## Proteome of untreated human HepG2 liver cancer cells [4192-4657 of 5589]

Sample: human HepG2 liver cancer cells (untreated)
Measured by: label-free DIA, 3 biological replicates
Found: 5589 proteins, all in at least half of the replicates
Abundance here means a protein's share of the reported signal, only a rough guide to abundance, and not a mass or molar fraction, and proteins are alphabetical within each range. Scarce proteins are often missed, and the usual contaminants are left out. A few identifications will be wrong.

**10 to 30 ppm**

| symbol | name |
| --- | --- |
| ABCB8 | Mitochondrial potassium channel ATP-binding subunit |
| ABCC5 | ATP-binding cassette sub-family C member 5 |
| ABCC6 | ATP-binding cassette sub-family C member 6 |
| ABHD11 | sn-1-specific diacylglycerol lipase ABHD11 |
| ABRAXAS1 | BRCA1-A complex subunit Abraxas 1 |
| ACAD11 | Acyl-CoA dehydrogenase family member 11 |
| ACP6 | Lysophosphatidic acid phosphatase type 6 |
| ACSM3 | Acyl-coenzyme A synthetase ACSM3, mitochondrial |
| ACTR10 | Actin-related protein 10 |
| ADCK5 | Uncharacterized aarF domain-containing protein kinase 5 |
| ADGRG1 | Adhesion G-protein coupled receptor G1 |
| ADO | 2-aminoethanethiol dioxygenase |
| AFF4 | AF4/FMR2 family member 4 |
| AGO1 | Protein argonaute-1 |
| AGO2 | Protein argonaute-2 |
| AKT1 | RAC-alpha serine/threonine-protein kinase |
| AKT2 | RAC-beta serine/threonine-protein kinase |
| AKTIP | AKT-interacting protein |
| ALAS1 | 5-aminolevulinate synthase, non-specific, mitochondrial |
| AMDHD2 | N-acetylglucosamine-6-phosphate deacetylase |
| ANAPC5 | Anaphase-promoting complex subunit 5 |
| ANKHD1 | Ankyrin repeat and KH domain-containing protein 1 |
| ANKRD17 | Ankyrin repeat domain-containing protein 17 |
| ANKRD28 | Serine/threonine-protein phosphatase 6 regulatory ankyrin repeat subunit A |
| ANKZF1 | tRNA endonuclease ANKZF1 |
| ANLN | Anillin |
| AP1AR | AP-1 complex-associated regulatory protein |
| AP1S3 | AP-1 complex subunit sigma-3 |
| APTX | Aprataxin |
| ARFIP1 | Arfaptin-1 |
| ARHGEF12 | Rho guanine nucleotide exchange factor 12 |
| ARHGEF16 | Rho guanine nucleotide exchange factor 16 |
| ARHGEF7 | Rho guanine nucleotide exchange factor 7 |
| ARID2 | AT-rich interactive domain-containing protein 2 |
| ARID4A | AT-rich interactive domain-containing protein 4A |
| ARL15 | ADP-ribosylation factor-like protein 15 |
| ARMC8 | Armadillo repeat-containing protein 8 |
| ARMH3 | Armadillo-like helical domain-containing protein 3 |
| ASB6 | Ankyrin repeat and SOCS box protein 6 |
| ASCC2 | Activating signal cointegrator 1 complex subunit 2 |
| ASMTL | Probable bifunctional dTTP/UTP pyrophosphatase/methyltransferase protein |
| ATG16L1 | Autophagy-related protein 16-1 |
| ATG5 | Autophagy protein 5 |
| ATP6AP2 | Renin receptor |
| ATP7B | Copper-transporting ATPase 2 |
| AURKB | Aurora kinase B |
| BAG1 | BAG family molecular chaperone regulator 1 |
| BAIAP2 | BAR/IMD domain-containing adapter protein 2 |
| BCAS2 | Pre-mRNA-splicing factor SPF27 |
| BCR | Breakpoint cluster region protein |
| BRAT1 | Integrator complex assembly factor BRAT1 |
| BRMS1L | Breast cancer metastasis-suppressor 1-like protein |
| BROX | BRO1 domain-containing protein BROX |
| BUB1 | Mitotic checkpoint serine/threonine-protein kinase BUB1 |
| C2CD2 | C2 domain-containing protein 2 |
| CAMSAP1 | Calmodulin-regulated spectrin-associated protein 1 |
| CAP2 | Adenylyl cyclase-associated protein 2 |
| CASP4 | Caspase-4 |
| CAVIN1 | Caveolae-associated protein 1 |
| CCDC127 | Coiled-coil domain-containing protein 127 |
| CCDC88A | Girdin |
| CCL20 | C-C motif chemokine 20 |
| CCZ1B/CCZ1 | Vacuolar fusion protein CCZ1 homolog B |
| CD109 | CD109 antigen |
| CDC16 | Cell division cycle protein 16 homolog |
| CDC42BPA | Serine/threonine-protein kinase MRCK alpha |
| CDC42EP4 | Cdc42 effector protein 4 |
| CDK4 | Cyclin-dependent kinase 4 |
| CEP170 | Centrosomal protein of 170 kDa |
| CHD1L | Chromodomain-helicase-DNA-binding protein 1-like |
| CHEK1 | Serine/threonine-protein kinase Chk1 |
| CHEK2 | Serine/threonine-protein kinase Chk2 |
| CHMP3 | Charged multivesicular body protein 3 |
| CHMP4A | Charged multivesicular body protein 4a |
| CHMP7 | Charged multivesicular body protein 7 |
| CHPT1 | Cholinephosphotransferase 1 |
| CHTF18 | Chromosome transmission fidelity protein 18 homolog |
| CLSTN3 | Calsyntenin-3 |
| CNOT3 | CCR4-NOT transcription complex subunit 3 |
| COLGALT2 | Procollagen galactosyltransferase 2 |
| COMMD2 | COMM domain-containing protein 2 |
| COQ7 | NADPH-dependent 3-demethoxyubiquinone 3-hydroxylase, mitochondrial |
| CORO1A | Coronin-1A |
| CORO2A | Coronin-2A |
| CRELD1 | Protein disulfide isomerase CRELD1 |
| CRYBG1 | Beta/gamma crystallin domain-containing protein 1 |
| CSNK1G2/CSNK1G3 | Casein kinase I isoform gamma-2 |
| CTNNA2/CTNNA1 | Catenin alpha-2 |
| CWC27 | Spliceosome-associated protein CWC27 homolog |
| CWF19L1 | CWF19-like protein 1 |
| CYFIP2 | Cytoplasmic FMR1-interacting protein 2 |
| D2HGDH | D-2-hydroxyglutarate dehydrogenase, mitochondrial |
| DAB2 | Disabled homolog 2 |
| DAGLB | Diacylglycerol lipase-beta |
| DBR1 | Lariat debranching enzyme |
| DCAF7 | DDB1- and CUL4-associated factor 7 |
| DCTN5 | Dynactin subunit 5 |
| DCTN6 | Dynactin subunit 6 |
| DCUN1D5 | DCN1-like protein 5 |
| DDHD2 | Triacylglycerol hydrolase DDHD2 |
| DDX20 | Probable ATP-dependent RNA helicase DDX20 |
| DES | Desmin |
| DHPS | Deoxyhypusine synthase |
| DHTKD1 | 2-oxoadipate dehydrogenase complex component E1 |
| DIP2A | Disco-interacting protein 2 homolog A |
| DNA2 | DNA replication ATP-dependent helicase/nuclease DNA2 |
| DNAJB14 | DnaJ homolog subfamily B member 14 |
| DOCK1 | Dedicator of cytokinesis protein 1 |
| DRAP1 | Dr1-associated corepressor |
| DST | Dystonin |
| DTNA | Dystrobrevin alpha |
| DUS1L | tRNA-dihydrouridine(16/17) synthase [NAD(P)(+)]-like |
| DYNLT3 | Dynein light chain Tctex-type 3 |
| EHD4 | EH domain-containing protein 4 |
| EHMT1 | Histone-lysine N-methyltransferase EHMT1 |
| EHMT2 | Histone-lysine N-methyltransferase EHMT2 |
| ELOVL2 | Very long chain fatty acid elongase 2 |
| ENDOG | Endonuclease G, mitochondrial |
| ENSEMBL:ENSBTAP00000024462 |  |
| EP400 | E1A-binding protein p400 |
| EPS15 | Epidermal growth factor receptor substrate 15 |
| ERAP2 | Endoplasmic reticulum aminopeptidase 2 |
| ERC1 | ELKS/Rab6-interacting/CAST family member 1 |
| ERF | ETS domain-containing transcription factor ERF |
| ESCO2 | N-acetyltransferase ESCO2 |
| EXD2 | Exonuclease 3'-5' domain-containing protein 2 |
| EXOC8 | Exocyst complex component 8 |
| EZH2 | Histone-lysine N-methyltransferase EZH2 |
| FAM20B | Glycosaminoglycan xylosylkinase |
| FAM234B | Protein FAM234B |
| FAM3B | Protein FAM3B |
| FAM91A1 | Protein FAM91A1 |
| FANCI | Fanconi anemia group I protein |
| FASTKD3 | FAST kinase domain-containing protein 3, mitochondrial |
| FBXL20 | F-box/LRR-repeat protein 20 |
| FBXO38 | F-box only protein 38 |
| FDX1 | Adrenodoxin, mitochondrial |
| FERMT1 | Fermitin family homolog 1 |
| FHL2 | Four and a half LIM domains protein 2 |
| FHOD1 | FH1/FH2 domain-containing protein 1 |
| FKBP15 | FK506-binding protein 15 |
| FLVCR1 | Choline/ethanolamine transporter FLVCR1 |
| FMR1 | Fragile X messenger ribonucleoprotein 1 |
| FNBP1L | Formin-binding protein 1-like |
| FNTB | Protein farnesyltransferase subunit beta |
| FRRS1 | Ferric-chelate reductase 1 |
| GALE | UDP-glucose 4-epimerase |
| GALK2 | N-acetylgalactosamine kinase |
| GALNT12 | Polypeptide N-acetylgalactosaminyltransferase 12 |
| GAS2 | Growth arrest-specific protein 2 |
| GBA2 | Non-lysosomal glucosylceramidase |
| GCC1 | GRIP and coiled-coil domain-containing protein 1 |
| GCC2 | GRIP and coiled-coil domain-containing protein 2 |
| GCFC2 | Intron Large complex component GCFC2 |
| GDA | Guanine deaminase |
| GDAP2 | Ganglioside-induced differentiation-associated protein 2 |
| GDPD1 | Lysophospholipase D GDPD1 |
| GFER | FAD-linked sulfhydryl oxidase ALR |
| GINS4 | DNA replication complex GINS protein SLD5 |
| GIT1 | ARF GTPase-activating protein GIT1 |
| GIT2 | ARF GTPase-activating protein GIT2 |
| GLMN | Glomulin |
| GMFB | Glia maturation factor beta |
| GNE | Bifunctional UDP-N-acetylglucosamine 2-epimerase/N-acetylmannosamine kinase |
| GOLPH3L | Golgi phosphoprotein 3-like |
| GOLT1B | Vesicle transport protein GOT1B |
| GOSR2 | Golgi SNAP receptor complex member 2 |
| GRK2 | Beta-adrenergic receptor kinase 1 |
| GTF2E1 | General transcription factor IIE subunit 1 |
| GTF2H4 | General transcription factor IIH subunit 4 |
| GTPBP3 | 5-taurinomethyluridine-[tRNA] synthase subunit GTPB3, mitochondrial |
| GUSB | Beta-glucuronidase |
| GYS1 | Glycogen [starch] synthase, muscle |
| HAUS6 | HAUS augmin-like complex subunit 6 |
| HEATR3 | HEAT repeat-containing protein 3 |
| HEATR6 | HEAT repeat-containing protein 6 |
| HIC2 | Hypermethylated in cancer 2 protein |
| HIP1R | Huntingtin-interacting protein 1-related protein |
| HLCS | Biotin--protein ligase |
| HMG20A | High mobility group protein 20A |
| HOOK2 | Protein Hook homolog 2 |
| HS1BP3 | HCLS1-binding protein 3 |
| HSPG2 | Basement membrane-specific heparan sulfate proteoglycan core protein |
| IGF1R | Insulin-like growth factor 1 receptor |
| INCENP | Inner centromere protein |
| INPP1 | Inositol polyphosphate 1-phosphatase |
| INTS14 | Integrator complex subunit 14 |
| INTS6 | Integrator complex subunit 6 |
| IRF3 | Interferon regulatory factor 3 |
| KATNA1 | Katanin p60 ATPase-containing subunit A1 |
| KCTD5 | BTB/POZ domain-containing protein KCTD5 |
| KHNYN | Protein KHNYN |
| KIAA1671 | Uncharacterized protein KIAA1671 |
| KIF20A | Kinesin-like protein KIF20A |
| KIF22 | Kinesin-like protein KIF22 |
| KLB | Beta-klotho |
| KLC2 | Kinesin light chain 2 |
| KLHDC2 | Kelch domain-containing protein 2 |
| LARP4B | La-related protein 4B |
| LDHD | Probable D-lactate dehydrogenase, mitochondrial |
| LPGAT1 | Acyl-CoA:lysophosphatidylglycerol acyltransferase 1 |
| LRRC8A | Volume-regulated anion channel subunit LRRC8A |
| LRSAM1 | E3 ubiquitin-protein ligase LRSAM1 |
| LSM14B | Protein LSM14 homolog B |
| MAP3K7 | Mitogen-activated protein kinase kinase kinase 7 |
| MBD3 | Methyl-CpG-binding domain protein 3 |
| MBLAC2 | Acyl-coenzyme A thioesterase MBLAC2 |
| MCUR1 | Mitochondrial calcium uniporter regulator 1 |
| MED20 | Mediator of RNA polymerase II transcription subunit 20 |
| MEMO1 | Protein MEMO1 |
| METTL2B | tRNA N(3)-cytidine methyltransferase METTL2B |
| MFAP3 | Microfibril-associated glycoprotein 3 |
| MFSD10 | Major facilitator superfamily domain-containing protein 10 |
| MIOS | GATOR2 complex protein MIOS |
| MISP3 | Uncharacterized protein MISP3 |
| MLH1 | DNA mismatch repair protein Mlh1 |
| MLLT10 | Protein AF-10 |
| MLXIPL | Carbohydrate-responsive element-binding protein |
| MON2 | Protein MON2 homolog |
| MORC3 | MORC family CW-type zinc finger protein 3 |
| MPHOSPH6 | M-phase phosphoprotein 6 |
| MPHOSPH8 | M-phase phosphoprotein 8 |
| MPV17L2 | Mpv17-like protein 2 |
| MRPL43 | Large ribosomal subunit protein mL43 |
| MRPL50 | Large ribosomal subunit protein mL50 |
| MTF2 | Metal-response element-binding transcription factor 2 |
| MTG2 | Mitochondrial ribosome-associated GTPase 2 |
| MTMR3 | Phosphatidylinositol-3,5-bisphosphate 3-phosphatase MTMR3 |
| MYD88 | Myeloid differentiation primary response protein MyD88 |
| MYO1E | Unconventional myosin-Ie |
| NAA20 | N-alpha-acetyltransferase 20 |
| NAA30 | N-alpha-acetyltransferase 30 |
| NADK | NAD kinase |
| NADSYN1 | Glutamine-dependent NAD(+) synthetase |
| NAGA | Alpha-N-acetylgalactosaminidase |
| NANP | N-acylneuraminate-9-phosphatase |
| NAPG | Gamma-soluble NSF attachment protein |
| NCK2 | Cytoplasmic protein NCK2 |
| NDC80 | Kinetochore protein NDC80 homolog |
| NDFIP2 | NEDD4 family-interacting protein 2 |
| NECTIN2 | Nectin-2 |
| NEDD4L | E3 ubiquitin-protein ligase NEDD4-like |
| NEK6 | Serine/threonine-protein kinase Nek6 |
| NFKB2 | Nuclear factor NF-kappa-B p100 subunit |
| NFRKB | Nuclear factor related to kappa-B-binding protein |
| NFU1 | NFU1 iron-sulfur cluster scaffold homolog, mitochondrial |
| NHERF2 | Na(+)/H(+) exchange regulatory cofactor NHE-RF2 |
| NHSL1 | NHS-like protein 1 |
| NHSL3 | NHS-like protein 3 |
| NIPBL | Nipped-B-like protein |
| NME3 | Nucleoside diphosphate kinase 3 |
| NPNT | Nephronectin |
| NSMCE4A | Non-structural maintenance of chromosomes element 4 homolog A |
| NSUN3 | tRNA (cytosine(34)-C(5))-methyltransferase, mitochondrial |
| NT5C2 | Cytosolic purine 5'-nucleotidase |
| NUDT16L1 | Tudor-interacting repair regulator protein |
| NUDT2 | Bis(5'-nucleosyl)-tetraphosphatase [asymmetrical] |
| NUDT9 | ADP-ribose pyrophosphatase, mitochondrial |
| NVL | Nuclear valosin-containing protein-like |
| OGFOD3 | 2-oxoglutarate and iron-dependent oxygenase domain-containing protein 3 |
| OMA1 | Metalloendopeptidase OMA1, mitochondrial |
| OSBPL9 | Oxysterol-binding protein-related protein 9 |
| OSMR | Oncostatin-M-specific receptor subunit beta |
| OTUD4 | OTU domain-containing protein 4 |
| PAN3 | PAN2-PAN3 deadenylation complex subunit PAN3 |
| PANK3 | Pantothenate kinase 3 |
| PARD6B | Partitioning defective 6 homolog beta |
| PARP14 | Protein mono-ADP-ribosyltransferase PARP14 |
| PARP2 | Poly [ADP-ribose] polymerase 2 |
| PATZ1 | POZ-, AT hook-, and zinc finger-containing protein 1 |
| PCIF1 | mRNA (2'-O-methyladenosine-N(6)-)-methyltransferase |
| PDK1 | [Pyruvate dehydrogenase (acetyl-transferring)] kinase isozyme 1, mitochondrial |
| PEX16 | Peroxisomal membrane protein PEX16 |
| PFDN6 | Prefoldin subunit 6 |
| PGGT1B | Geranylgeranyl transferase type-1 subunit beta |
| PHACTR4 | Phosphatase and actin regulator 4 |
| PHF14 | PHD finger protein 14 |
| PHKA2 | Phosphorylase b kinase regulatory subunit alpha, liver isoform |
| PHKB | Phosphorylase b kinase regulatory subunit beta |
| PHKG2 | Phosphorylase b kinase gamma catalytic chain, liver/testis isoform |
| PHLDB2 | Pleckstrin homology-like domain family B member 2 |
| PIGG | GPI ethanolamine phosphate transferase 2, catalytic subunit |
| PIGO | GPI ethanolamine phosphate transferase 3, catalytic subunit |
| PIP4K2A | Phosphatidylinositol 5-phosphate 4-kinase type-2 alpha |
| PIP5K1A | Phosphatidylinositol 4-phosphate 5-kinase type-1 alpha |
| PLA2G15 | Lysosomal phospholipase A and acyltransferase |
| PLA2G2A | Phospholipase A2, membrane associated |
| PLCB3 | 1-phosphatidylinositol 4,5-bisphosphate phosphodiesterase beta-3 |
| PLD1 | Phospholipase D1 |
| PLEKHA6 | Pleckstrin homology domain-containing family A member 6 |
| PLEKHB1 | Pleckstrin homology domain-containing family B member 1 |
| PLEKHF2 | Pleckstrin homology domain-containing family F member 2 |
| PLPP6 | Polyisoprenoid diphosphate/phosphate phosphohydrolase PLPP6 |
| PLXNB1 | Plexin-B1 |
| PNKP | Bifunctional polynucleotide phosphatase/kinase |
| POLR1F | DNA-directed RNA polymerase I subunit RPA43 |
| POLR3A | DNA-directed RNA polymerase III subunit RPC1 |
| POLR3E | DNA-directed RNA polymerase III subunit RPC5 |
| POMGNT2 | Protein O-linked-mannose beta-1,4-N-acetylglucosaminyltransferase 2 |
| PON3 | Serum paraoxonase/lactonase 3 |
| PPFIA1 | Liprin-alpha-1 |
| PPFIBP1 | Liprin-beta-1 |
| PPHLN1 | Periphilin-1 |
| PPIH | Peptidyl-prolyl cis-trans isomerase H |
| PPM1B | Protein phosphatase 1B |
| PPP2R5D | Serine/threonine-protein phosphatase 2A 56 kDa regulatory subunit delta isoform |
| PPP6R1 | Serine/threonine-protein phosphatase 6 regulatory subunit 1 |
| PPTC7 | Protein phosphatase PTC7 homolog |
| PRKAB2 | 5'-AMP-activated protein kinase subunit beta-2 |
| PTDSS2 | Phosphatidylserine synthase 2 |
| PTP4A2/PTP4A1 | Protein tyrosine phosphatase type IVA 2 |
| PTPN12 | Tyrosine-protein phosphatase non-receptor type 12 |
| RAB20 | Ras-related protein Rab-20 |
| RAB22A | Ras-related protein Rab-22A |
| RABGEF1 | Rab5 GDP/GTP exchange factor |
| RAD23A | UV excision repair protein RAD23 homolog A |
| RAI14 | Ankycorbin |
| RAP1GDS1 | Rap1 GTPase-GDP dissociation stimulator 1 |
| RAPH1 | Ras-associated and pleckstrin homology domains-containing protein 1 |
| RBCK1 | RanBP-type and C3HC4-type zinc finger-containing protein 1 |
| RBX1 | E3 ubiquitin-protein ligase RBX1 |
| RCCD1 | RCC1 domain-containing protein 1 |
| RCOR2 | REST corepressor 2 |
| REEP3 | Receptor expression-enhancing protein 3 |
| REPS1 | RalBP1-associated Eps domain-containing protein 1 |
| RFK | Riboflavin kinase |
| RFX1 | MHC class II regulatory factor RFX1 |
| RHBDD2 | Rhomboid domain-containing protein 2 |
| RHEB | GTP-binding protein Rheb |
| RIMOC1 | RAB7A-interacting MON1-CCZ1 complex subunit 1 |
| RIPK1 | Receptor-interacting serine/threonine-protein kinase 1 |
| RMDN2 | Regulator of microtubule dynamics protein 2 |
| RNASEH1 | Ribonuclease H1 |
| RNF114 | E3 ubiquitin-protein ligase RNF114 |
| RNF2 | E3 ubiquitin-protein ligase RING2 |
| RNF214 | RING finger protein 214 |
| RPP38 | Ribonuclease P protein subunit p38 |
| RPP40 | Ribonuclease P protein subunit p40 |
| RPUSD4 | Pseudouridylate synthase RPUSD4, mitochondrial |
| RSF1 | Remodeling and spacing factor 1 |
| RSRC2 | Arginine/serine-rich coiled-coil protein 2 |
| RTRAF | RNA transcription, translation and transport factor protein |
| RUSF1 | RUS family member 1 |
| S100A16 | Protein S100-A16 |
| SAP130 | Histone deacetylase complex subunit SAP130 |
| SCAF1 | Splicing factor, arginine/serine-rich 19 |
| SCAP | Sterol regulatory element-binding protein cleavage-activating protein |
| SCFD2 | Sec1 family domain-containing protein 2 |
| SCYL2 | SCY1-like protein 2 |
| SDHAF3 | Succinate dehydrogenase assembly factor 3, mitochondrial |
| SELENOS | Selenoprotein S |
| SEMA3B | Semaphorin-3B |
| SEMA6B | Semaphorin-6B |
| SERINC5 | Serine incorporator 5 |
| SETD1A | Histone-lysine N-methyltransferase SETD1A |
| SETD2 | Histone-lysine N-methyltransferase SETD2 |
| SETD7 | Histone-lysine N-methyltransferase SETD7 |
| SETX | Probable helicase senataxin |
| SFXN5 | Sideroflexin-5 |
| SGF29 | SAGA-associated factor 29 |
| SIAE | Sialate O-acetylesterase |
| SIRT5 | NAD-dependent protein deacylase sirtuin-5, mitochondrial |
| SLC12A2 | Solute carrier family 12 member 2 |
| SLC25A19 | Mitochondrial thiamine pyrophosphate carrier |
| SLC30A6 | Zinc transporter 6 |
| SLC35D1 | Nucleotide sugar transporter SLC35D1 |
| SLC35E3 | Solute carrier family 35 member E3 |
| SLC39A10 | Zinc transporter ZIP10 |
| SLC43A1 | Large neutral amino acids transporter small subunit 3 |
| SLC7A2 | Cationic amino acid transporter 2 |
| SMAD4 | Mothers against decapentaplegic homolog 4 |
| SMG8 | Nonsense-mediated mRNA decay factor SMG8 |
| SMYD2 | N-lysine methyltransferase SMYD2 |
| SNF8 | Vacuolar-sorting protein SNF8 |
| SNRNP27 | U4/U6.U5 small nuclear ribonucleoprotein 27 kDa protein |
| SOS1 | Son of sevenless homolog 1 |
| SP100 | Nuclear autoantigen Sp-100 |
| SP3 | Transcription factor Sp3 |
| SPECC1L | Cytospin-A |
| SRSF8 | Serine/arginine-rich splicing factor 8 |
| SSH3 | Protein phosphatase Slingshot homolog 3 |
| STAG1 | Cohesin subunit SA-1 |
| STAG2 | Cohesin subunit SA-2 |
| STARD7 | StAR-related lipid transfer protein 7, mitochondrial |
| STAT5A/STAT5B | Signal transducer and activator of transcription 5A |
| STAT5B | Signal transducer and activator of transcription 5B |
| STAT6 | Signal transducer and activator of transcription 6 |
| STAU2 | Double-stranded RNA-binding protein Staufen homolog 2 |
| SUGP1 | SURP and G-patch domain-containing protein 1 |
| SYNE1 | Nesprin-1 |
| SYS1 | Protein SYS1 homolog |
| TAF6 | Transcription initiation factor TFIID subunit 6 |
| TAF6L | TAF6-like RNA polymerase II p300/CBP-associated factor-associated factor 65 kDa subunit 6L |
| TAMM41 | Phosphatidate cytidylyltransferase, mitochondrial |
| TAX1BP3 | Tax1-binding protein 3 |
| TBC1D9B | TBC1 domain family member 9B |
| TBCA | Tubulin-specific chaperone A |
| TBK1 | Serine/threonine-protein kinase TBK1 |
| TBP | TATA-box-binding protein |
| TCF25 | Ribosome quality control complex subunit TCF25 |
| TENT4B | Terminal nucleotidyltransferase 4B |
| TFR2 | Transferrin receptor protein 2 |
| THG1L | Probable tRNA(His) guanylyltransferase |
| THYN1 | Thymocyte nuclear protein 1 |
| TK2 | Thymidine kinase 2, mitochondrial |
| TLCD4 | TLC domain-containing protein 4 |
| TMEM126B | Complex I assembly factor TMEM126B, mitochondrial |
| TMEM141 | Transmembrane protein 141 |
| TMEM147 | BOS complex subunit TMEM147 |
| TMEM168 | Transmembrane protein 168 |
| TMEM201 | Transmembrane protein 201 |
| TMUB1 | Transmembrane and ubiquitin-like domain-containing protein 1 |
| TNFRSF10D | Tumor necrosis factor receptor superfamily member 10D |
| TOR1B | Torsin-1B |
| TOR3A | Torsin-3A |
| TOR4A | Torsin-4A |
| TOX4 | TOX high mobility group box family member 4 |
| TP53RK | EKC/KEOPS complex subunit TP53RK |
| TRAPPC13 | Trafficking protein particle complex subunit 13 |
| TRIM32 | E3 ubiquitin-protein ligase TRIM32 |
| TRIO | Triple functional domain protein |
| TRMT5 | tRNA (guanine(37)-N(1))-methyltransferase |
| TRMT61B | tRNA (adenine(58)-N(1))-methyltransferase, mitochondrial |
| TRMU | Mitochondrial tRNA-specific 2-thiouridylase 1 |
| TRUB2 | Pseudouridylate synthase TRUB2, mitochondrial |
| TSPAN14 | Tetraspanin-14 |
| TTC4 | Tetratricopeptide repeat protein 4 |
| TXLNG | Gamma-taxilin |
| UBD | Ubiquitin D |
| UBE2J1 | Ubiquitin-conjugating enzyme E2 J1 |
| UBE3C | Ubiquitin-protein ligase E3C |
| UBR7 | Putative E3 ubiquitin-protein ligase UBR7 |
| UBXN1 | UBX domain-containing protein 1 |
| UBXN6 | UBX domain-containing protein 6 |
| UBXN7 | UBX domain-containing protein 7 |
| UIMC1 | BRCA1-A complex subunit RAP80 |
| UMOD | Uromodulin |
| UNC13D | Protein unc-13 homolog D |
| UTP23 | rRNA-processing protein UTP23 homolog |
| VCPIP1 | Deubiquitinating protein VCPIP1 |
| VEZF1 | Vascular endothelial zinc finger 1 |
| VEZT | Vezatin |
| VIPAS39 | Spermatogenesis-defective protein 39 homolog |
| VKORC1L1 | Vitamin K epoxide reductase complex subunit 1-like protein 1 |
| VPS36 | Vacuolar protein-sorting-associated protein 36 |
| VPS51 | Vacuolar protein sorting-associated protein 51 homolog |
| VPS72 | Vacuolar protein sorting-associated protein 72 homolog |
| VRK1 | Serine/threonine-protein kinase VRK1 |
| VRK2 | Serine/threonine-protein kinase VRK2 |
| VSNL1 | Visinin-like protein 1 |
| WAC | WW domain-containing adapter protein with coiled-coil |
| WASHC4 | WASH complex subunit 4 |
| WASL | Actin nucleation-promoting factor WASL |
| WDFY2 | WD repeat and FYVE domain-containing protein 2 |
| WDR48 | WD repeat-containing protein 48 |
| WDR91 | WD repeat-containing protein 91 |
| WDSUB1 | WD repeat, SAM and U-box domain-containing protein 1 |
| WTAP | Pre-mRNA-splicing regulator WTAP |
| WWP2 | NEDD4-like E3 ubiquitin-protein ligase WWP2 |
| XRCC4 | DNA repair protein XRCC4 |
| YTHDC2 | 3'-5' RNA helicase YTHDC2 |
| YTHDF1 | YTH domain-containing family protein 1 |
| ZC3H7A | Zinc finger CCCH domain-containing protein 7A |
| ZNF219 | Zinc finger protein 219 |
| ZNF687 | Zinc finger protein 687 |
| ZPR1 | Zinc finger protein ZPR1 |